Title: Protein differences between human testis with Sertoli cell-only syndrome and with hypospermatogenesis

Formalin-fixed testicular biopsies from azoospermic men were compared across two forms of non-obstructive disease. In Sertoli cell-only syndrome the tubules lack germ cells entirely, whereas in hypospermatogenesis germ cells are present but reduced. Proteins were measured by label-free data-independent mass spectrometry.

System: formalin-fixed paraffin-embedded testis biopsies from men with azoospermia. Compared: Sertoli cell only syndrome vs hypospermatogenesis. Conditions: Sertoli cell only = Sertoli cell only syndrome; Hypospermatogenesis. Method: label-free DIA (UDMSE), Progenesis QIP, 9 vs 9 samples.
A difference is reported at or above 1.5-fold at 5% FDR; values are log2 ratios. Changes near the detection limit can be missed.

Of 2010 proteins compared, 11 were higher and 35 lower in “Sertoli cell only” than in “Hypospermatogenesis”.

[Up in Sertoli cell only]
symbol	protein_name	log2_fold_change	same_direction_in
NAT2	Arylamine N-acetyltransferase 2	+1.0	9/9
STEAP4	Metalloreductase STEAP4	+0.8	9/9
TUBB3	Tubulin beta-3 chain	+0.8	9/9
MAGEB2/MAGEB10	Melanoma-associated antigen B2	+0.7	9/9
AKAP4	A-kinase anchor protein 4	+0.7	9/9
HMGCS2	Hydroxymethylglutaryl-CoA synthase, mitochondrial	+0.7	9/9
TUBAL3	Tubulin alpha chain-like 3	+0.7	9/9
CDS2	Phosphatidate cytidylyltransferase 2	+0.7	9/9
HNRNPAB	Heterogeneous nuclear ribonucleoprotein A/B	+0.7	9/9
CEP170	Centrosomal protein of 170 kDa	+0.6	9/9
SLC25A3	Solute carrier family 25 member 3	+0.6	9/9

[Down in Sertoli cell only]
gene_name	protein_name	log2_fold_change	same_direction_in
DPEP3	Dipeptidase 3	-3.1	9/9
MAK	Serine/threonine-protein kinase MAK	-2.6	8/9
CSTF3	Cleavage stimulation factor subunit 3	-2.4	9/9
RTN4	Reticulon-4	-2.4	8/8
H2BC1	Histone H2B type 1-A	-2.1	9/9
TULP4	Tubby-related protein 4	-1.9	9/9
H2AX/H2AC1/H2AC21	Histone H2AX	-1.9	9/9
H1-6/H1-5	Histone H1t	-1.7	9/9
ALKBH5	RNA demethylase ALKBH5	-1.7	9/9
TKTL1	Transketolase-like protein 1	-1.5	9/9
WARS1	Tryptophan--tRNA ligase, cytoplasmic	-1.2	9/9
STK26	Serine/threonine-protein kinase 26	-1.1	9/9
HLA-E	HLA class I histocompatibility antigen, alpha chain E	-1.1	9/9
ATXN10	Ataxin-10	-1.1	9/9
CEP170P1	Cep170-like protein	-1.1	9/9
NT5DC1	5'-nucleotidase domain-containing protein 1	-1.1	9/9
LAMB4	Laminin subunit beta-4	-1.0	8/9
PTGS2	Prostaglandin G/H synthase 2	-0.9	9/9
G3BP1	Ras GTPase-activating protein-binding protein 1	-0.9	9/9
SRRM1	Serine/arginine repetitive matrix protein 1	-0.9	9/9
TEX101	Testis-expressed protein 101	-0.9	9/9
A2M	Alpha-2-macroglobulin	-0.8	9/9
GPX4	Phospholipid hydroperoxide glutathione peroxidase GPX4	-0.8	9/9
TARDBP	TAR DNA-binding protein 43	-0.7	9/9
PYGL	Glycogen phosphorylase, liver form	-0.7	9/9
TKTL2	Transketolase-like protein 2	-0.7	9/9
CIRBP	Cold-inducible RNA-binding protein	-0.7	9/9
RANBP1	Ran-specific GTPase-activating protein	-0.7	9/9
H2AZ1/H2AZ2	Histone H2A.Z	-0.7	9/9
HNRNPK	Heterogeneous nuclear ribonucleoprotein K	-0.6	9/9
CSE1L	Exportin-2	-0.6	9/9
HSP90AB1	Heat shock protein HSP 90-beta	-0.6	9/9
TXN	Thioredoxin	-0.6	8/9
PABPC1L	Polyadenylate-binding protein 1-like	-0.6	9/9
ATAD3A/ATAD3C	ATPase family AAA domain-containing protein 3A	-0.6	9/9

The proteins lower in Sertoli cell-only tissue include several germ-cell proteins, such as DPEP3, MAK, histone H1t, TKTL1 and TEX101, in line with the complete absence of germ cells. Most differences are modest. Because the severity of hypospermatogenesis varies between patients, some biopsies in that group lie partway towards Sertoli cell-only tissue.